## Sus scrofa calcium/calmodulin-dependent protein kinase (CAMK2G)

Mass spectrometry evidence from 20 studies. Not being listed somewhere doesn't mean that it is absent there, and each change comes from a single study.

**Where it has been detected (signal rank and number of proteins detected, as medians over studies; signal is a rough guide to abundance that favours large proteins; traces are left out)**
- artery — rank 200 of 2100 (1 study)
- ileum — rank 320 of 3300 (1 study)
- jejunum — rank 520 of 3500 (1 study)
- caudate nucleus — rank 790 of 5100 (1 study)
- right ventricle — rank 850 of 5000 (1 study)
- duodenum — rank 740 of 3500 (1 study)
- skeletal muscle — rank 580 of 1900 (2 studies, 470 to 680)
- left ventricle — rank 940 of 5000 (1 study)
- left atrium — rank 970 of 5200 (1 study)
- cecum — rank 900 of 3500 (1 study)
- right atrium — rank 1100 of 5200 (1 study)
- heart — rank 700 of 1400 (1 study)
- cerebral cortex — rank 1300 of 4600 (1 study)
- distal colon — rank 1200 of 3200 (1 study)
- longissimus dorsi muscle — rank 1500 of 5100 (1 study)
- vocal fold — rank 850 of 1600 (1 study)
- lung — rank 1600 of 4600 (1 study)
- pituitary gland — rank 1900 of 6400 (1 study)
- heart left ventricle — rank 1400 of 3500 (1 study)
- small intestine submucosa — rank 910 of 1300 (1 study)
- stomach pylorus — rank 1600 of 3000 (1 study)
- proximal colon — rank 1700 of 3500 (1 study)
- breast — rank 1400 of 2200 (1 study)
- lung lower lobe — rank 1700 of 3200 (1 study)
- kidney — rank 1800 of 3300 (1 study)
- lung upper lobe — rank 1700 of 2900 (1 study)
- lung — rank 2600 of 6100 (1 study)
- pancreatic ductal organoids — rank 3400 of 8300 (1 study)
- liver — rank 3400 of 5600 (1 study)
- anterior pituitary cells — rank 4000 of 6400 (1 study)
- pancreas — rank 4000 of 6000 (1 study)

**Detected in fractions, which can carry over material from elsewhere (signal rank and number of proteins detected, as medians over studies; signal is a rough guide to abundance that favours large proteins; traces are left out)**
- stomach, extracellular matrix — rank 110 of 560 (1 study)
- artery, decellularized extracellular matrix — rank 400 of 2400 (1 study)

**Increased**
- longissimus dorsi muscle of large-body Lijiang pigs; 6 months vs 0 months old, large-body Lijiang pigs: 4.7× (n=3)
- longissimus dorsi muscle of small-body Lijiang pigs; 6 months vs 0 months old, small-body Lijiang pigs: 3.6× (n=3)

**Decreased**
- skeletal muscle (tibialis cranialis) of 3.5-month-old pigs; Duchenne muscular dystrophy model (DMD exon 52 deletion) vs wild type: 1.7× (n=3)